Title: Bos taurus CCT5, T-complex protein 1 subunit epsilon

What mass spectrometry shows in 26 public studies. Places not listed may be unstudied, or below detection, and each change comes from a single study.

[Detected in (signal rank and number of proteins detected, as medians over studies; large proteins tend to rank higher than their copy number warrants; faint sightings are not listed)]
MDBK cells (Bos taurus with Caprine alphaherpesvirus 1) — no. 79 of 3100 (1 study)
MDBK cells — no. 81 of 3100 (1 study)
rumen epithelium — no. 140 of 3000 (1 study)
arcuate nucleus — no. 170 of 4300 (1 study)
myoblasts — no. 180 of 4800 (1 study)
anterior pituitary — no. 240 of 3800 (1 study)
testis — no. 290 of 4400 (1 study)
8-12 cell embryo — no. 190 of 1600 (1 study)
granulosa cells — no. 310 of 4100 (1 study)
blastocyst — no. 240 of 2200 (2 studies, 200 to 290)
kidney — no. 400 of 5200 (1 study)
oocytes — no. 160 of 700 (2 studies, 92 to 220)
4-6 cell embryo — no. 240 of 1600 (1 study)
endometrial epithelial cells — no. 250 of 1700 (1 study)
corpus luteum — no. 260 of 1700 (1 study)
embryo — no. 280 of 1700 (1 study)
sperm — no. 320 of 1700 (3 studies, 240 to 490)
cumulus cells — no. 410 of 2100 (1 study)
cerebral cortex — no. 330 of 1200 (1 study)
skeletal muscle — no. 420 of 940 (1 study)
submandibular gland — no. 840 of 3100 (1 study)

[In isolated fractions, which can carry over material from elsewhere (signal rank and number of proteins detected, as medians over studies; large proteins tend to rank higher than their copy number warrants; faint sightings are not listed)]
BL20 cells, extracellular vesicles (Bos taurus with Theileria annulata) — no. 70 of 810 (1 study)
seminal plasma, extracellular vesicles — no. 150 of 1800 (1 study)
lens cortex, insoluble fraction — no. 140 of 1200 (1 study)
ovarian medulla, decellularized extracellular matrix — no. 320 of 2200 (1 study)
ovarian cortex, decellularized extracellular matrix — no. 310 of 1900 (1 study)
oviduct, decellularized extracellular matrix — no. 370 of 2500 (1 study)
endometrium, decellularized extracellular matrix — no. 420 of 1900 (1 study)
uterine fluid, extracellular vesicles — no. 500 of 2100 (1 study)

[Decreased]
conventional differentiation medium vs undifferentiated myoblasts in myoblast medium, in primary bovine myoblast lines derived from skeletal muscle and expanded in culture: 1.4-fold (n=2)